== Proteome of human red blood cell ghost membranes before and after hypotonic dialysis loading (1 to 183 of 1100) ==

Ghosts are the membranes left after red blood cells are lysed in a hypotonic buffer and washed until the haemoglobin is gone. They keep the lipid bilayer, its integral proteins and the underlying spectrin-based skeleton. Here ghosts were prepared from non-processed cells, cells put through a hypotonic dialysis loading procedure without drug, and cells loaded with the anti-leukaemia enzyme L-asparaginase, and all three are pooled on this page.

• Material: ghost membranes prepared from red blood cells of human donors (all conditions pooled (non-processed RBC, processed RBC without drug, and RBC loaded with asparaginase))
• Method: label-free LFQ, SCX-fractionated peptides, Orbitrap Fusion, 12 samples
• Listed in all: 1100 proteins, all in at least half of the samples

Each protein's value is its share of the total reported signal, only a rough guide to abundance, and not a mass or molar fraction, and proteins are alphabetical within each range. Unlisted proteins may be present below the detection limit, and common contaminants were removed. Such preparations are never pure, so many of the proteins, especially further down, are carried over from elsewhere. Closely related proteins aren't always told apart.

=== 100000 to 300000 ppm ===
• SPTA1, Spectrin alpha chain, erythrocytic 1 [P02549] — annotated in: cytoplasm and cytoskeleton
• SPTB, Spectrin beta chain, erythrocytic [P11277] — annotated in: cytoplasm and cytoskeleton

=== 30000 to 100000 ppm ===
• ACTB, Actin, cytoplasmic 1 [P60709] — annotated in: cytoplasm and cytoskeleton
• ANK1, Ankyrin-1 [P16157] — annotated in: cytoplasm and cytoskeleton
• EPB41, Protein 4.1 [P11171] — annotated in: cytoplasm and cytoskeleton
• EPB42, Protein 4.2 [P16452] — annotated in: cell membrane and cytoplasm
• SLC4A1, Band 3 anion transport protein [P02730] — annotated in: cell membrane and basolateral cell membrane

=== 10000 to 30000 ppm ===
• ADD2, Beta-adducin [P35612] — annotated in: cytoplasm and cytoskeleton
• GAPDH, Glyceraldehyde-3-phosphate dehydrogenase [P04406] — annotated in: cytoplasm and cytosol
• HBB, Hemoglobin subunit beta [P68871]
• PRDX2, Peroxiredoxin-2 [P32119] — annotated in: cytoplasm
• SLC2A1, Solute carrier family 2, facilitated glucose transporter member 1 [P11166] — annotated in: cell membrane and melanosome
• STOM, Stomatin [P27105] — annotated in: cell membrane and cytoplasm

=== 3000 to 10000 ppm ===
• ADD1, Alpha-adducin [P35611] — annotated in: cytoplasm and cytoskeleton
• ALDOA, Fructose-bisphosphate aldolase A [P04075] — annotated in: cytoplasm and myofibril
• CAT, Catalase [P04040] — annotated in: peroxisome
• CD47, Leukocyte surface antigen CD47 [Q08722] — annotated in: cell membrane
• DMTN, Dematin [Q08495] — annotated in: cytoplasm and cytosol
• FLOT1, Flotillin-1 [O75955] — annotated in: cell membrane and endosome
• FLOT2, Flotillin-2 [Q14254] — annotated in: cell membrane and membrane
• GYPA, Glycophorin-A [P02724] — annotated in: cell membrane
• HBA1, Hemoglobin subunit alpha [P69905]
• MPP1, 55 kDa erythrocyte membrane protein [Q00013] — annotated in: cell membrane and cell projection
• TMOD1, Tropomodulin-1 [P28289] — annotated in: cytoplasm and cytoskeleton
• TPM3, Tropomyosin alpha-3 chain [P06753] — annotated in: cytoplasm and cytoskeleton
• VCP, Transitional endoplasmic reticulum ATPase [P55072] — annotated in: cytoplasm and cytosol

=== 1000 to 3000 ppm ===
• ABCB6, ATP-binding cassette sub-family B member 6 [Q9NP58] — annotated in: cell membrane and mitochondrion
• ACLY, ATP-citrate synthase [P53396] — annotated in: cytoplasm and cytosol
• ACTC1/ACTG2/ACTA2/…, Actin, alpha cardiac muscle 1 [P68032] — annotated in: cytoplasm and cytoskeleton
• AGO2, Protein argonaute-2 [Q9UKV8] — annotated in: cytoplasm and p-body
• ALAD, Delta-aminolevulinic acid dehydratase [P13716] — annotated in: cytoplasm and cytosol
• APEH, Acylamino-acid-releasing enzyme [P13798] — annotated in: cytoplasm
• AQP1, Aquaporin-1 [P29972] — annotated in: cell membrane
• ATP2B4, Plasma membrane calcium-transporting ATPase 4 [P23634] — annotated in: cell membrane and cell projection
• CCT2, T-complex protein 1 subunit beta [P78371] — annotated in: cytoplasm
• CD59, CD59 glycoprotein [P13987] — annotated in: cell membrane and secreted
• GLIPR2, Golgi-associated plant pathogenesis-related protein 1 [Q9H4G4] — annotated in: Golgi
• GYPC, Glycophorin-C [P04921] — annotated in: cell membrane
• HBD, Hemoglobin subunit delta [P02042]
• HSP90AA1, Heat shock protein HSP 90-alpha [P07900] — annotated in: nucleus and cytoplasm
• HSPA8, Heat shock cognate 71 kDa protein [P11142] — annotated in: cytoplasm and melanosome
• KEL, Kell blood group glycoprotein [P23276] — annotated in: cell membrane
• LDHB, L-lactate dehydrogenase B chain [P07195] — annotated in: cytoplasm and mitochondrion
• PRDX1, Peroxiredoxin-1 [Q06830] — annotated in: cytoplasm and melanosome
• PSMA1, Proteasome subunit alpha type-1 [P25786] — annotated in: cytoplasm and nucleus
• PSME1, Proteasome activator complex subunit 1 [Q06323]
• RAP2B, Ras-related protein Rap-2b [P61225] — annotated in: recycling endosome membrane
• RHAG, Ammonium transporter Rh type A [Q02094] — annotated in: membrane
• RHCE, Blood group Rh(CE) polypeptide [P18577] — annotated in: membrane
• SLC14A1, Urea transporter 1 [Q13336] — annotated in: cell membrane and basolateral cell membrane
• UBA52/RPS27A/UBB/…, Ubiquitin-ribosomal protein eL40 fusion protein [P62987] — annotated in: cytoplasm and nucleus
• YWHAE, 14-3-3 protein epsilon [P62258] — annotated in: nucleus and cytoplasm

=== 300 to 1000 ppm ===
• ABCC4, ATP-binding cassette sub-family C member 4 [O15439] — annotated in: basolateral cell membrane and apical cell membrane
• ADD3, Gamma-adducin [Q9UEY8] — annotated in: cytoplasm and cytoskeleton
• ADSL, Adenylosuccinate lyase [P30566]
• ALB, Albumin [P02768] — annotated in: secreted
• ALDH16A1, Aldehyde dehydrogenase family 16 member A1 [Q8IZ83]
• ALDH1A1, Aldehyde dehydrogenase 1A1 [P00352] — annotated in: cytoplasm and cytosol
• ALDOC, Fructose-bisphosphate aldolase C [P09972]
• AP2A1, AP-2 complex subunit alpha-1 [O95782] — annotated in: cell membrane and membrane
• AP2B1, AP-2 complex subunit beta [P63010] — annotated in: cell membrane and membrane
• ARG1, Arginase-1 [P05089] — annotated in: cytoplasm and cytoplasmic granule
• ATP6V1G1, V-type proton ATPase subunit G 1 [O75348] — annotated in: apical cell membrane
• BCAM, Basal cell adhesion molecule [P50895] — annotated in: cell membrane
• BSG, Basigin [P35613] — annotated in: melanosome and cell membrane
• CALM3/CALM2/CALM1, Calmodulin-3 [P0DP25] — annotated in: cytoplasm and cytoskeleton
• CALR, Calreticulin [P27797] — annotated in: endoplasmic reticulum and cytoplasm
• CAND1, Cullin-associated NEDD8-dissociated protein 1 [Q86VP6] — annotated in: cytoplasm and nucleus
• CANX, Calnexin [P27824] — annotated in: endoplasmic reticulum and mitochondrion
• CAPN1, Calpain-1 catalytic subunit [P07384] — annotated in: cytoplasm and cell membrane
• CAST, Calpastatin [P20810]
• CCT3, T-complex protein 1 subunit gamma [P49368] — annotated in: cytoplasm
• CCT4, T-complex protein 1 subunit delta [P50991] — annotated in: cytoplasm and melanosome
• CCT5, T-complex protein 1 subunit epsilon [P48643] — annotated in: cytoplasm and cytoskeleton
• CCT6A, T-complex protein 1 subunit zeta [P40227] — annotated in: cytoplasm
• CCT7, T-complex protein 1 subunit eta [Q99832] — annotated in: cytoplasm
• CCT8, T-complex protein 1 subunit theta [P50990] — annotated in: cytoplasm and cytoskeleton
• CLTC, Clathrin heavy chain 1 [Q00610] — annotated in: cytoplasmic vesicle membrane and membrane
• CNP, 2',3'-cyclic-nucleotide 3'-phosphodiesterase [P09543] — annotated in: membrane and melanosome
• DDI2, Protein DDI1 homolog 2 [Q5TDH0] — annotated in: cytoplasm and cytosol
• DNM2, Dynamin-2 [P50570] — annotated in: cytoplasm and cytoskeleton
• ENDOD1, Endonuclease domain-containing 1 protein [O94919] — annotated in: secreted
• ERMAP, Erythroid membrane-associated protein [Q96PL5] — annotated in: cell membrane and cytoplasm
• FN3K, Fructosamine-3-kinase [Q9H479]
• GNAI2, Guanine nucleotide-binding protein G(i) subunit alpha-2 [P04899] — annotated in: cytoplasm and cytoskeleton
• GNAS, Guanine nucleotide-binding protein G(s) subunit alpha isoforms short [P63092] — annotated in: cell membrane
• GNB1, Guanine nucleotide-binding protein G(I)/G(S)/G(T) subunit beta-1 [P62873]
• GNG5, Guanine nucleotide-binding protein G(I)/G(S)/G(O) subunit gamma-5 [P63218] — annotated in: cell membrane
• HSP90B1, Endoplasmin [P14625] — annotated in: endoplasmic reticulum and sarcoplasmic reticulum lumen
• HSPA1B/HSPA1A, Heat shock 70 kDa protein 1B [P0DMV9] — annotated in: cytoplasm and cytoskeleton
• HSPA4, Heat shock 70 kDa protein 4 [P34932] — annotated in: cytoplasm
• HSPA5, Endoplasmic reticulum chaperone BiP [P11021] — annotated in: endoplasmic reticulum and melanosome
• MTHFD1, C-1-tetrahydrofolate synthase, cytoplasmic [P11586] — annotated in: cytoplasm
• MUC19, Mucin-19 [Q7Z5P9] — annotated in: secreted
• MYH9, Myosin-9 [P35579] — annotated in: cytoplasm and cytoskeleton
• NAP1L4, Nucleosome assembly protein 1-like 4 [Q99733] — annotated in: nucleus and cytoplasm
• NSF, Vesicle-fusing ATPase [P46459] — annotated in: cytoplasm
• P4HB, Protein disulfide-isomerase [P07237] — annotated in: endoplasmic reticulum and melanosome
• PIEZO1, Piezo-type mechanosensitive ion channel component 1 [Q92508] — annotated in: endoplasmic reticulum and cell membrane
• PIP4K2A, Phosphatidylinositol 5-phosphate 4-kinase type-2 alpha [P48426] — annotated in: cell membrane and nucleus
• PNP, Purine nucleoside phosphorylase [P00491] — annotated in: cytoplasm
• PRKAR1A, cAMP-dependent protein kinase type I-alpha regulatory subunit [P10644] — annotated in: cell membrane
• PRPS1, Ribose-phosphate pyrophosphokinase 1 [P60891]
• PSMA2, Proteasome subunit alpha type-2 [P25787] — annotated in: cytoplasm and nucleus
• PSMA3, Proteasome subunit alpha type-3 [P25788] — annotated in: cytoplasm and nucleus
• PSMA4, Proteasome subunit alpha type-4 [P25789] — annotated in: cytoplasm and nucleus
• PSMA5, Proteasome subunit alpha type-5 [P28066] — annotated in: cytoplasm and nucleus
• PSMA6, Proteasome subunit alpha type-6 [P60900] — annotated in: cytoplasm and nucleus
• PSMA7, Proteasome subunit alpha type-7 [O14818] — annotated in: cytoplasm and nucleus
• PSMB1, Proteasome subunit beta type-1 [P20618] — annotated in: cytoplasm and nucleus
• PSMB3, Proteasome subunit beta type-3 [P49720] — annotated in: cytoplasm and nucleus
• PSMB4, Proteasome subunit beta type-4 [P28070] — annotated in: cytoplasm and nucleus
• PSMB5, Proteasome subunit beta type-5 [P28074] — annotated in: cytoplasm and nucleus
• PSMB6, Proteasome subunit beta type-6 [P28072] — annotated in: cytoplasm and nucleus
• PSMB7, Proteasome subunit beta type-7 [Q99436] — annotated in: cytoplasm and nucleus
• PSMC1, 26S proteasome regulatory subunit 4 [P62191] — annotated in: cytoplasm and nucleus
• PSMC2, 26S proteasome regulatory subunit 7 [P35998] — annotated in: cytoplasm
• PSMC5, 26S proteasome regulatory subunit 8 [P62195] — annotated in: cytoplasm and nucleus
• PSMD1, 26S proteasome non-ATPase regulatory subunit 1 [Q99460]
• PSMD11, 26S proteasome non-ATPase regulatory subunit 11 [O00231] — annotated in: nucleus and cytoplasm
• PSMD2, 26S proteasome non-ATPase regulatory subunit 2 [Q13200]
• PSMD3, 26S proteasome non-ATPase regulatory subunit 3 [O43242]
• PSME2, Proteasome activator complex subunit 2 [Q9UL46]
• RAB10, Ras-related protein Rab-10 [P61026] — annotated in: cytoplasmic vesicle membrane and Golgi
• RAB1A, Ras-related protein Rab-1A [P62820] — annotated in: Golgi and endoplasmic reticulum
• RAB5B, Ras-related protein Rab-5B [P61020] — annotated in: cell membrane and early endosome membrane
• RAC1/RAC3/RAC2, Ras-related C3 botulinum toxin substrate 1 [P63000] — annotated in: cell membrane and melanosome
• RAP1A, Ras-related protein Rap-1A [P62834] — annotated in: cell membrane and cytoplasm
• SACM1L, Phosphatidylinositol-3-phosphatase SAC1 [Q9NTJ5] — annotated in: endoplasmic reticulum and Golgi
• SLC29A1, Equilibrative nucleoside transporter 1 [Q99808] — annotated in: basolateral cell membrane and apical cell membrane
• SLC40A1, Ferroportin [Q9NP59] — annotated in: cell membrane and basolateral cell membrane
• SORD, Sorbitol dehydrogenase [Q00796] — annotated in: mitochondrion and cell projection
• ST13/ST13P4/ST13P5, Hsc70-interacting protein [P50502] — annotated in: cytoplasm
• STIP1, Stress-induced-phosphoprotein 1 [P31948] — annotated in: cytoplasm and nucleus
• STX7, Syntaxin-7 [O15400] — annotated in: early endosome membrane
• TCP1, T-complex protein 1 subunit alpha [P17987] — annotated in: cytoplasm and cytosol
• TGM2, Protein-glutamine gamma-glutamyltransferase 2 [P21980] — annotated in: cytoplasm and cytosol
• TMBIM1, Protein lifeguard 3 [Q969X1] — annotated in: membrane and lysosome
• TPP2, Tripeptidyl-peptidase 2 [P29144] — annotated in: cytoplasm and nucleus
• UBE2O, (E3-independent) E2 ubiquitin-conjugating enzyme [Q9C0C9] — annotated in: cytoplasm and nucleus
• UBR4, E3 ubiquitin-protein ligase UBR4 [Q5T4S7] — annotated in: cytoplasm and cytoskeleton
• USP5, Ubiquitin carboxyl-terminal hydrolase 5 [P45974] — annotated in: cytoplasm and stress granule
• XK, Endoplasmic reticulum membrane adapter protein XK [P51811] — annotated in: endoplasmic reticulum
• YWHAZ, 14-3-3 protein zeta/delta [P63104] — annotated in: cytoplasm and melanosome

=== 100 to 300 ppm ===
• ACSL4, Long-chain-fatty-acid--CoA ligase 4 [O60488] — annotated in: mitochondrion and peroxisome
• ACTR1A, Alpha-centractin [P61163] — annotated in: cytoplasm and cytoskeleton
• AHCY, Adenosylhomocysteinase [P23526] — annotated in: cytoplasm and melanosome
• ATP1A1, Sodium/potassium-transporting ATPase subunit alpha-1 [P05023] — annotated in: cell membrane and basolateral cell membrane
• BLVRB, Flavin reductase (NADPH) [P30043] — annotated in: cytoplasm
• CAPN5, Calpain-5 [O15484]
• CD44, CD44 antigen [P16070] — annotated in: cell membrane and cell projection
• CD58, Lymphocyte function-associated antigen 3 [P19256] — annotated in: cell membrane
• CDC42, Cell division control protein 42 homolog [P60953] — annotated in: cell membrane and cytoplasm
• CYB5R3, NADH-cytochrome b5 reductase 3 [P00387] — annotated in: endoplasmic reticulum and mitochondrion
• CYBRD1, Plasma membrane ascorbate-dependent reductase CYBRD1 [Q53TN4] — annotated in: cell membrane and apical cell membrane
• DCTN1, Dynactin subunit 1 [Q14203] — annotated in: cytoplasm and cytoskeleton
• DCTN2, Dynactin subunit 2 [Q13561] — annotated in: cytoplasm and cytoskeleton
• F11R, Junctional adhesion molecule A [Q9Y624] — annotated in: cell junction and tight junction
• GAPVD1, GTPase-activating protein and VPS9 domain-containing protein 1 [Q14C86] — annotated in: membrane and endosome
• KRAS, GTPase KRas [P01116] — annotated in: cell membrane and endomembrane system
• LANCL1, Glutathione S-transferase LANCL1 [O43813] — annotated in: cytoplasm and cell membrane
• NSFL1C, NSFL1 cofactor p47 [Q9UNZ2] — annotated in: nucleus and Golgi
• PAICS, Bifunctional phosphoribosylaminoimidazole carboxylase/phosphoribosylaminoimidazole succinocarboxamide synthetase [P22234]
• PDIA3, Protein disulfide-isomerase A3 [P30101] — annotated in: endoplasmic reticulum and melanosome
• PFKL, ATP-dependent 6-phosphofructokinase, liver type [P17858] — annotated in: cytoplasm
• PRMT5, Protein arginine N-methyltransferase 5 [O14744] — annotated in: cytoplasm and nucleus
• PSMB2, Proteasome subunit beta type-2 [P49721] — annotated in: cytoplasm and nucleus
• PSMC3, 26S proteasome regulatory subunit 6A [P17980] — annotated in: cytoplasm and nucleus
• PSMC4, 26S proteasome regulatory subunit 6B [P43686] — annotated in: cytoplasm and nucleus
• PSMC6, 26S proteasome regulatory subunit 10B [P62333] — annotated in: cytoplasm and nucleus
• PSMD12, 26S proteasome non-ATPase regulatory subunit 12 [O00232]
• PSMD13, 26S proteasome non-ATPase regulatory subunit 13 [Q9UNM6]
• RAD23A, UV excision repair protein RAD23 homolog A [P54725] — annotated in: nucleus
• RNH1, Ribonuclease inhibitor [P13489] — annotated in: cytoplasm and nucleus
• SEMA7A, Semaphorin-7A [O75326] — annotated in: cell membrane
• SH3BGRL, Adapter SH3BGRL [O75368] — annotated in: cytoplasm and cytosol
• SMIM1, Small integral membrane protein 1 [B2RUZ4] — annotated in: cell membrane
• TPM1, Tropomyosin alpha-1 chain [P09493] — annotated in: cytoplasm and cytoskeleton
• UBA1, Ubiquitin-like modifier-activating enzyme 1 [P22314] — annotated in: cytoplasm and mitochondrion
• USP14, Ubiquitin carboxyl-terminal hydrolase 14 [P54578] — annotated in: cytoplasm and cell membrane
• USP15, Ubiquitin carboxyl-terminal hydrolase 15 [Q9Y4E8] — annotated in: cytoplasm and nucleus
• VAMP3, Vesicle-associated membrane protein 3 [Q15836] — annotated in: early endosome membrane and recycling endosome membrane
• YWHAB, 14-3-3 protein beta/alpha [P31946] — annotated in: cytoplasm and melanosome

The top of the list is the red cell membrane skeleton: alpha and beta spectrin, ankyrin-1, band 3, protein 4.2, protein 4.1, actin, adducins, dematin and tropomodulin. Blood group and transport proteins follow, including glycophorins A and C, Kell, the Rh(CE) polypeptide, RhAG, aquaporin-1, the urea transporter and the GLUT1 glucose transporter. Haemoglobin is still detected at low levels, a residue that is common even in white ghost pellets.